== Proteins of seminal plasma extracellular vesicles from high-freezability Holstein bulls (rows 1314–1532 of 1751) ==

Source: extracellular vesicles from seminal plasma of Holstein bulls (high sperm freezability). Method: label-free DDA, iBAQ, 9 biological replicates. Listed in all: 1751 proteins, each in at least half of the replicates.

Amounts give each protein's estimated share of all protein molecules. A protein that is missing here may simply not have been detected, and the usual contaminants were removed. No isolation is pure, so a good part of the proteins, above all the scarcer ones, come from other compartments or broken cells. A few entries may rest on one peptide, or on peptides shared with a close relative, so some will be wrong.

NIT1 (Deaminated glutathione amidase) [Q32LH4]: 5.9 ppm, found in 8 of 9; VPS35 (Vacuolar protein sorting-associated protein 35) [Q2HJG5]: 5.9 ppm; FAM20C (FAM20C golgi associated secretory pathway kinase) [A0A3Q1N5X6]: 5.9 ppm, found in 7 of 9; ALDH2 (Aldehyde dehydrogenase, mitochondrial) [P20000]: 5.9 ppm; LIPH (Lipase H) [A0A3Q1M2I4]: 5.8 ppm, found in 7 of 9; UBE2M (NEDD8-conjugating enzyme Ubc12) [A3KN22]: 5.8 ppm, found in 8 of 9; FKBP4 (Peptidyl-prolyl cis-trans isomerase FKBP4) [Q9TRY0]: 5.7 ppm; PSMA7 (Proteasome subunit alpha type-7) [Q3ZBG0]: 5.7 ppm, found in 7 of 9; RSU1 (Ras suppressor protein 1) [Q5E9C0]: 5.7 ppm, found in 8 of 9; RLBP1 (Retinaldehyde-binding protein 1) [P10123]: 5.7 ppm, found in 7 of 9; HSPA4 (Heat shock 70 kDa protein 4) [E1BBY7]: 5.7 ppm; NSFL1C (NSFL1 cofactor p47) [Q3SZC4]: 5.6 ppm, found in 7 of 9; CD63 (CD63 antigen) [Q9XSK2]: 5.6 ppm, found in 5 of 9; ASRGL1 (Isoaspartyl peptidase/L-asparaginase) [Q32LE5]: 5.5 ppm, found in 7 of 9; GOLPH3 (Golgi phosphoprotein 3) [Q1RMW9]: 5.4 ppm; GGTA1 (N-acetyllactosaminide alpha-1,3-galactosyltransferase) [P14769]: 5.4 ppm, found in 8 of 9; AIDA (Axin interactor, dorsalization-associated protein) [E1BG08]: 5.4 ppm, found in 5 of 9.
AKAP3 (A-kinase anchoring protein 3) [F1MJS8]: 5.3 ppm; TUBB5 (Tubulin beta-5 chain) [Q2KJD0]: 5.3 ppm, found in 8 of 9; PLD1 (Phospholipase) [A0A3Q1LL74]: 5.3 ppm; EIF6 (Eukaryotic translation initiation factor 6) [Q9TU47]: 5.3 ppm, found in 8 of 9; EIF4H (Eukaryotic translation initiation factor 4H) [Q1JPH6]: 5.3 ppm, found in 5 of 9; Q2TBK0 (Uncharacterized protein C6orf163 homolog): 5.3 ppm, found in 6 of 9; MGAT5 (alpha-1,6-mannosyl-glycoprotein 6-beta-N-acetylglucosaminyltransferase) [E1BMM2]: 5.3 ppm; DOP1A (DOP1 leucine zipper like protein A) [A0A3Q1MRC7]: 5.3 ppm; SLC25A31 (ADP/ATP translocase 4) [Q2YDD9]: 5.2 ppm, found in 8 of 9; TFRC (Transferrin receptor protein 1) [E1BIG6]: 5.2 ppm; CANX (Calnexin) [A7Z066]: 5.2 ppm, found in 8 of 9; PITPNB (Phosphatidylinositol transfer protein beta isoform) [Q9TR36]: 5.2 ppm, found in 8 of 9; M4MFL5 (Trypsin-like serine protease-like protein): 5.2 ppm, found in 7 of 9; NPC1 (NPC intracellular cholesterol transporter 1) [A0A3Q1NDF8]: 5.1 ppm; MATN2 (Matrilin-2) [A5D7D5]: 5.1 ppm, found in 8 of 9; RANBP17 (RAN binding protein 17) [F1MT40]: 5.1 ppm, found in 8 of 9; SEMA3C (Semaphorin-3C) [A7MB70]: 5.1 ppm, found in 8 of 9.
CPNE3 (Copine-3) [A5PJY9]: 5.1 ppm, found in 8 of 9; HSPD1 (60 kDa heat shock protein, mitochondrial) [P31081]: 5.1 ppm, found in 7 of 9; ARPC2 (Actin-related protein 2/3 complex subunit 2) [Q3MHR7]: 5.1 ppm, found in 8 of 9; CC2D1B (Coiled-coil and C2 domain-containing protein 1B) [F1N7R5]: 5.1 ppm; PCDHGB4 (PCDHGB4 protein) [A6QNV3]: 5 ppm; RAB31 (RAB31, member RAS onco family) [Q08DC2]: 5 ppm; CPNE8 (Copine-8) [A0A3Q1LMG7]: 5 ppm, found in 7 of 9; GRTP1 (Growth hormone-regulated TBC protein 1) [A5PKH1]: 5 ppm, found in 5 of 9; ABR (Active breakpoint cluster region-related protein) [A6QNS3]: 4.9 ppm, found in 8 of 9; MYO5A (Unconventional myosin-Va) [G3MZH3]: 4.9 ppm; CYCT (Cytochrome c 2) [Q3SZT9]: 4.9 ppm, found in 5 of 9; NAGA (Alpha-N-acetylgalactosaminidase) [Q58DH9]: 4.9 ppm, found in 6 of 9; GMPPB (Mannose-1-phosphate guanylyltransferase catalytic subunit beta) [Q2YDJ9]: 4.9 ppm, found in 8 of 9; SEC22B (Vesicle-trafficking protein SEC22b) [Q3T0L9]: 4.8 ppm, found in 7 of 9; B4GALT1 (Beta-1,4-galactosyltransferase 1) [P08037]: 4.8 ppm, found in 7 of 9; EEF1D (Elongation factor 1-delta) [A5D989]: 4.8 ppm, found in 7 of 9; LOC112447830 (Uncharacterized protein) [F1MRG4]: 4.8 ppm.
LAMP1 (Lysosome-associated membrane glycoprotein 1) [Q05204]: 4.8 ppm, found in 5 of 9; TRIM45 (E3 ubiquitin-protein ligase TRIM45) [Q5BIM1]: 4.7 ppm; ABHD14A (Protein ABHD14A) [E1BDS4]: 4.7 ppm, found in 7 of 9; PRKAR2B (cAMP-dependent protein kinase type II-beta regulatory subunit) [P31322]: 4.7 ppm; TNPO2 (Transportin 2) [A0A3Q1MEC9]: 4.7 ppm, found in 7 of 9; PDGFA (Platelet-derived growth factor subunit A) [Q2KJ15]: 4.6 ppm, found in 6 of 9; NQO1 (NAD(P)H dehydrogenase [quinone] 1) [Q3ZBH2]: 4.6 ppm, found in 6 of 9; LDHAL6B (L-lactate dehydrogenase A-like 6B) [Q3T056]: 4.6 ppm, found in 7 of 9; PIP4K2B (1-phosphatidylinositol-5-phosphate 4-kinase) [F1MHT2]: 4.6 ppm, found in 6 of 9; GLTP (Glycolipid transfer protein) [P68265]: 4.6 ppm, found in 7 of 9; SLC6A16 (Solute carrier family 6 member 16) [F1MFB9]: 4.6 ppm, found in 6 of 9; VCL (Vinculin) [F1N789]: 4.6 ppm; SLC19A3 (SLC19A3 protein) [A7E352]: 4.6 ppm, found in 5 of 9; USP4 (Ubiquitin carboxyl-terminal hydrolase 4) [A6QR55]: 4.6 ppm, found in 8 of 9; VPS37A (VPS37A subunit of ESCRT-I) [A0A3Q1M0U6]: 4.5 ppm; TWF1 (Twinfilin-1) [Q56JV6]: 4.5 ppm; IGFBP5 (Insulin-like growth factor-binding protein 5) [Q05717]: 4.5 ppm, found in 7 of 9.
MAPRE1 (Microtubule-associated protein RP/EB family member 1) [Q3ZBD9]: 4.4 ppm; OPLAH (5-oxoprolinase) [Q75WB5]: 4.4 ppm, found in 8 of 9; ANPEP (Aminopeptidase N) [P79098]: 4.4 ppm, found in 8 of 9; TTLL12 (Tubulin tyrosine ligase like 12) [Q08E58]: 4.4 ppm, found in 8 of 9; IGBP1 (IGBP1 protein) [A7YY24]: 4.4 ppm, found in 7 of 9; VARS1 (Valine--tRNA ligase) [E1BLV6]: 4.3 ppm, found in 8 of 9; CD109 (CD109 antigen) [A0A3Q1M849]: 4.3 ppm; FHL1 (Four and a half LIM domains 1) [G3MZ95]: 4.3 ppm, found in 5 of 9; IZUMO1 (Izumo sperm-oocyte fusion 1) [E1BDA8]: 4.3 ppm, found in 7 of 9; IGSF8 (Immunoglobulin superfamily member 8) [F1MTR4]: 4.3 ppm; LOC615130 (Protocadherin beta 14) [A0A3Q1MTM2]: 4.2 ppm; MBLAC2 (Acyl-coenzyme A thioesterase MBLAC2) [A5PJT0]: 4.2 ppm, found in 8 of 9; LOC788394 (tryptase) [A0A3Q1MW80]: 4.2 ppm, found in 7 of 9; LRP8 (LDL receptor related protein 8) [A1A3Z1]: 4.2 ppm, found in 8 of 9; LRRC1 (Leucine-rich repeat-containing protein 1) [A0A3Q1LTV0]: 4.2 ppm; FAT1 (FAT atypical cadherin 1) [E1BKL9]: 4.1 ppm; SH3YL1 (SH3 domain-containing YSC84-like protein 1) [Q3SZ01]: 4.1 ppm, found in 5 of 9.
DNAJC13 (DnaJ heat shock protein family (Hsp40) member C13) [F1MDR7]: 4.1 ppm; SDC4 (Syndecan) [E1BKS1]: 4.1 ppm, found in 5 of 9; PRPSAP2 (Phosphoribosyl pyrophosphate synthase-associated protein 2) [A2VDS0]: 4.1 ppm, found in 6 of 9; UBA3 (NEDD8-activating enzyme E1 catalytic subunit) [Q0P5I7]: 4.1 ppm, found in 7 of 9; UCHL5 (Ubiquitin carboxyl-terminal hydrolase isozyme L5) [Q9XSJ0]: 4.1 ppm, found in 5 of 9; CFAP43 (Cilia- and flagella-associated protein 43) [E1BMD1]: 4.1 ppm; PGM3 (Phosphoacetylglucosamine mutase) [Q2KIQ1]: 4.1 ppm, found in 8 of 9; CPD (Carboxypeptidase D) [E1BLR9]: 4 ppm; TSSK6 (Testis-specific serine/threonine-protein kinase 6) [F1N2S7]: 3.9 ppm, found in 5 of 9; ABCC12 (ATP-binding cassette sub-family C member 12) [E1BM99]: 3.9 ppm, found in 8 of 9; LCN8 (Lipocalin 8) [E1BLD3]: 3.8 ppm, found in 5 of 9; LOC100336868 (Sushi domain-containing protein) [G3X7F3]: 3.8 ppm, found in 7 of 9; GART (Trifunctional purine biosynthetic protein adenosine-3) [Q59A32]: 3.8 ppm, found in 8 of 9; ACVR1B (receptor protein serine/threonine kinase) [F1MSQ2]: 3.8 ppm, found in 8 of 9; B4GALT5 (Beta-1,4-galactosyltransferase) [F1MUJ7]: 3.7 ppm, found in 6 of 9; PACSIN1 (Protein kinase C and casein kinase substrate in neurons protein 1) [A7MBI0]: 3.7 ppm, found in 5 of 9; MMP15 (Membrane-type matrix metalloproteinase 1) [A0A3Q1MID0]: 3.7 ppm.
AEBP1 (Adipocyte enhancer-binding protein 1) [F1N1C7]: 3.7 ppm, found in 6 of 9; CAPN7 (Calpain-7) [E1BIX3]: 3.7 ppm; ADGRL2 (Adhesion G protein-coupled receptor L2) [A0A3Q1M737]: 3.6 ppm; PTGFRN (Prostaglandin F2 receptor negative regulator) [F1MT41]: 3.6 ppm, found in 8 of 9; NECTIN3 (Nectin-3) [F1MUF6]: 3.6 ppm, found in 7 of 9; HOOK1 (Hook microtubule tethering protein 1) [A0A3Q1M428]: 3.6 ppm, found in 7 of 9; PLPBP (Pyridoxal phosphate homeostasis protein) [Q3T0G5]: 3.6 ppm, found in 5 of 9; TPK1 (Thiamine pyrophosphokinase 1) [Q5E9T4]: 3.6 ppm, found in 5 of 9; SND1 (Staphylococcal nuclease domain-containing protein 1) [Q863B3]: 3.6 ppm, found in 8 of 9; KPNA4 (Importin subunit alpha) [C1JZ67]: 3.5 ppm, found in 6 of 9; ILK (Scaffold protein ILK) [Q3SWY2]: 3.5 ppm, found in 6 of 9; SPHK2 (sphingosine kinase) [A0A3Q1NKI0]: 3.5 ppm, found in 7 of 9; LYPLA2 (palmitoyl-protein hydrolase) [E1BIB8]: 3.5 ppm, found in 6 of 9; HADHA (Trifunctional enzyme subunit alpha, mitochondrial) [Q3SZ00]: 3.5 ppm, found in 8 of 9; SIRT2 (NAD-dependent protein deacetylase sirtuin-2) [A0A3Q1MRF4]: 3.5 ppm, found in 5 of 9; UAP1 (UDP-N-acetylhexosamine pyrophosphorylase) [A0A3Q1LZ31]: 3.5 ppm, found in 8 of 9; MEAK7 (MTOR associated protein, eak-7 homolog) [F1MTK2]: 3.5 ppm.
DDB1 (DNA damage-binding protein 1) [A1A4K3]: 3.4 ppm; UBE2K (Ubiquitin-conjugating enzyme E2 K) [P61085]: 3.4 ppm, found in 7 of 9; ARMC8 (Armadillo repeat-containing protein 8) [Q2KI54]: 3.4 ppm; ATXN10 (Ataxin-10) [Q2TBW0]: 3.4 ppm, found in 6 of 9; SLC19A1 (Reduced folate transporter) [Q17QC9]: 3.4 ppm, found in 8 of 9; BoLA-NC (MHC class I antigen) [H6V5G4]: 3.4 ppm, found in 6 of 9; GSTT1 (Glutathione S-transferase theta-1) [Q2NL00]: 3.4 ppm, found in 6 of 9; LOC532207 (Alpha-mannosidase) [G5E5M8]: 3.4 ppm; ACADVL (Very long-chain specific acyl-CoA dehydrogenase, mitochondrial) [P48818]: 3.3 ppm, found in 6 of 9; BPNT2 (Golgi-resident adenosine 3',5'-bisphosphate 3'-phosphatase) [Q2KJ53]: 3.3 ppm, found in 7 of 9; CLGN (Calmegin) [Q3SYT6]: 3.3 ppm, found in 7 of 9; CUEDC1 (CUE domain containing 1) [F1MX67]: 3.3 ppm, found in 7 of 9; G3N3C5 (SRCR domain-containing protein): 3.3 ppm, found in 6 of 9; CANT1 (Soluble calcium-activated nucleotidase 1) [E1BGL5]: 3.3 ppm, found in 6 of 9; PPP1R21 (Protein phosphatase 1 regulatory subunit 21) [A5D7H6]: 3.3 ppm, found in 8 of 9; TIPRL (TIP41-like protein) [Q29RT7]: 3.3 ppm, found in 6 of 9; MARS1 (Methionine--tRNA ligase, cytoplasmic) [Q2T9L8]: 3.3 ppm, found in 8 of 9.
IL17RA (Interleukin 17 receptor A) [F1N2C5]: 3.3 ppm, found in 8 of 9; CTNNA1 (Catenin alpha-1) [Q3MHM6]: 3.2 ppm, found in 8 of 9; PPM1B (Protein phosphatase 1B) [O62830]: 3.2 ppm, found in 6 of 9; ISOC1 (Isochorismatase domain-containing protein 1) [A6QLY4]: 3.2 ppm, found in 7 of 9; TBC1D24 (TBC1 domain family member 24) [Q29RJ2]: 3.2 ppm, found in 8 of 9; RARRES1 (Retinoic acid receptor responder (Tazarotene induced) 1) [Q0P5D6]: 3.2 ppm, found in 7 of 9; BCL2L14 (Apoptosis facilitator Bcl-2-like protein 14) [Q5E9L4]: 3.2 ppm, found in 6 of 9; FUCA2 (Alpha-L-fucosidase) [F1N5H2]: 3.2 ppm; STXBP1 (Syntaxin-binding protein 1) [P61763]: 3.2 ppm, found in 8 of 9; ADPGK (ADP-dependent glucokinase) [A2VE47]: 3.1 ppm, found in 5 of 9; ESPN (Espin) [E1BHC8]: 3.1 ppm, found in 6 of 9; VIP (VIP peptides) [P81401]: 3.1 ppm, found in 6 of 9; LBP (Lipopolysaccharide-binding protein) [Q2TBI0]: 3.1 ppm, found in 8 of 9; SLC44A5 (Choline transporter-like protein) [I6NUJ4]: 3.1 ppm, found in 7 of 9; NUBP2 (Cytosolic Fe-S cluster assembly factor NUBP2) [Q3MHY6]: 3.1 ppm, found in 6 of 9; TSSK1B (Testis-specific serine/threonine-protein kinase 1) [Q3SZW1]: 3.1 ppm, found in 7 of 9; PFAS (Phosphoribosylformylglycinamidine synthase) [F1N4K1]: 3.1 ppm.
DIP2C (Disco interacting C) [F1MKT7]: 3.1 ppm; TPM3 (Tropomyosin alpha-3 chain) [Q5KR47]: 3 ppm, found in 7 of 9; PCDH1 (Protocadherin 1) [A0A3Q1M024]: 3 ppm, found in 7 of 9; GSTT4 (glutathione transferase) [E1BJX2]: 3 ppm, found in 5 of 9; SLC6A11 (Transporter) [E1BPI1]: 3 ppm, found in 6 of 9; STARD10 (START domain-containing protein 10) [F1MXU5]: 3 ppm, found in 5 of 9; RBSN (Rabenosyn, RAB effector) [A0A3Q1LK78]: 3 ppm, found in 8 of 9; PCBP2 (Poly(rC) binding protein 2) [A0A3Q1M0T4]: 3 ppm, found in 6 of 9; CMYA5 (Cardiomyopathy-associated protein 5) [J9TPF5]: 3 ppm, found in 7 of 9; GCLC (Glutamate--cysteine ligase) [A0A3Q1LU91]: 2.9 ppm; ENPP2 (Autotaxin) [A1A4K5]: 2.9 ppm, found in 7 of 9; TUBB3 (Tubulin beta-3 chain) [Q2T9S0]: 2.9 ppm, found in 5 of 9; EHD3 (EH domain containing 3) [A5D7E1]: 2.9 ppm, found in 5 of 9; RRBP1 (Ribosome binding protein 1) [F1MDC1]: 2.9 ppm; PFKM (ATP-dependent 6-phosphofructokinase, muscle type) [Q0IIG5]: 2.8 ppm; RPN2 (Dolichyl-diphosphooligosaccharide--protein glycosyltransferase subunit 2) [Q3SZI6]: 2.8 ppm, found in 7 of 9; ACSL3 (long-chain-fatty-acid--CoA ligase) [F1MEX9]: 2.8 ppm, found in 7 of 9.
PDCL2 (Phosducin-like protein 2) [Q32LN3]: 2.8 ppm, found in 5 of 9; AASS (Alpha-aminoadipic semialdehyde synthase, mitochondrial) [A8E657]: 2.8 ppm; PPP2R5E (Serine/threonine-protein phosphatase 2A 56 kDa regulatory subunit epsilon isoform) [A4FV68]: 2.8 ppm, found in 8 of 9; TLR2 (Toll-like receptor 2) [Q95LA9]: 2.8 ppm, found in 8 of 9; SLC26A6 (Solute carrier family 26 member 6) [A0A3Q1MHK2]: 2.8 ppm, found in 6 of 9; JAK1 (Tyrosine-protein kinase) [F1N0D6]: 2.8 ppm; GGA3 (Golgi associated, gamma adaptin ear containing, ARF binding protein 3) [G5E690]: 2.8 ppm; ATP5F1B (ATP synthase F(1) complex catalytic subunit beta, mitochondrial) [P00829]: 2.8 ppm, found in 8 of 9; PPP4C (Serine/threonine-protein phosphatase 4 catalytic subunit) [A6H772]: 2.8 ppm, found in 7 of 9; DENND3 (DENN domain-containing protein 3) [F1MLZ5]: 2.7 ppm, found in 8 of 9; MAP2K2 (Dual specificity mitogen-activated protein kinase kinase 2) [Q17QH2]: 2.7 ppm, found in 7 of 9; PLXNB2 (Plexin-B2) [A0A3Q1MQ74]: 2.7 ppm; DARS1 (Aspartate--tRNA ligase, cytoplasmic) [Q3SYZ4]: 2.7 ppm, found in 7 of 9; AP2A1 (AP-2 complex subunit alpha) [A0A3Q1N8C9]: 2.6 ppm, found in 8 of 9; PPP2R5C (Serine/threonine-protein phosphatase 2A 56 kDa regulatory subunit) [A0A3Q1LY55]: 2.6 ppm, found in 6 of 9; SORL1 (Sortilin-related receptor) [A0A3Q1MIG6]: 2.6 ppm; LAMC1 (Laminin subunit gamma-1) [F1MD77]: 2.6 ppm, found in 8 of 9.
PDIA6 (Protein disulfide-isomerase A6) [F6QH94]: 2.6 ppm, found in 8 of 9; TAOK3 (Serine/threonine-protein kinase TAO3) [E1BHE1]: 2.5 ppm; NAE1 (NEDD8-activating enzyme E1 regulatory subunit) [E1B8X4]: 2.5 ppm, found in 6 of 9; MEMO1 (Protein MEMO1) [Q2HJH7]: 2.5 ppm, found in 5 of 9; ANXA6 (Annexin A6) [P79134]: 2.5 ppm; RANBP9 (RAN binding protein 9) [A0A3Q1MPB6]: 2.5 ppm, found in 7 of 9; TSN (Translin) [Q08DM8]: 2.5 ppm, found in 6 of 9; AARS1 (Alanine--tRNA ligase) [A6QLT9]: 2.5 ppm, found in 7 of 9; SRGAP2 (SLIT-ROBO Rho GTPase-activating protein 2) [E1BFM0]: 2.5 ppm, found in 7 of 9; PCSK1N (PCSK1N protein) [A4IFR2]: 2.4 ppm, found in 6 of 9; TRAPPC13 (Trafficking protein particle complex subunit 13) [A7MB76]: 2.4 ppm, found in 8 of 9; VPS11 (Vacuolar protein sorting-associated protein 11 homolog) [A0A3Q1NH51]: 2.4 ppm, found in 7 of 9; FBXL20 (F-box/LRR-repeat protein 20) [Q58DG6]: 2.4 ppm, found in 8 of 9; OSBP2 (Oxysterol-binding protein) [E1B7M8]: 2.4 ppm, found in 7 of 9; VPS18 (Vacuolar protein sorting-associated protein 18 homolog) [A0A3Q1LTW9]: 2.4 ppm; LRRC23 (Leucine-rich repeat-containing protein 23) [Q32KP2]: 2.4 ppm, found in 6 of 9; HS3ST3B1 (Sulfotransferase) [E1BP03]: 2.4 ppm, found in 5 of 9.
KHNYN (KH and NYN domain containing) [A7YY63]: 2.4 ppm, found in 6 of 9; ADSL (Adenylosuccinate lyase) [A3KN12]: 2.4 ppm, found in 8 of 9; SEMA4D (Semaphorin-4D) [A0A3Q1LQU8]: 2.3 ppm, found in 7 of 9; G5E6C5 (ADAM metallopeptidase domain 20): 2.3 ppm, found in 6 of 9; LOC101904413 (Polycystin family receptor for egg jelly) [E1BC61]: 2.3 ppm; SIGIRR (Single Ig and TIR domain containing) [A0A3Q1ND60]: 2.3 ppm, found in 8 of 9; KIF5B (Kinesin-like protein) [F1N1G7]: 2.3 ppm; GPC1 (Glypican-1) [G3X745]: 2.3 ppm, found in 5 of 9; GSR (Glutathione reductase) [E1BKZ1]: 2.3 ppm, found in 6 of 9; CFAP54 (Cilia and flagella associated protein 54) [E1BPJ0]: 2.2 ppm, found in 6 of 9; SEMA4C (Semaphorin-4C) [E1BDM5]: 2.2 ppm, found in 7 of 9; WDR26 (WD repeat-containing protein 26) [Q2TBM8]: 2.2 ppm, found in 7 of 9; COPS5 (COP9 signalosome complex subunit 5) [F1MBP8]: 2.2 ppm, found in 6 of 9; LMTK2 (Serine/threonine-protein kinase LMTK2) [F1MRI6]: 2.2 ppm; SLC1A4 (Neutral amino acid transporter A) [A2VDL4]: 2.2 ppm, found in 8 of 9.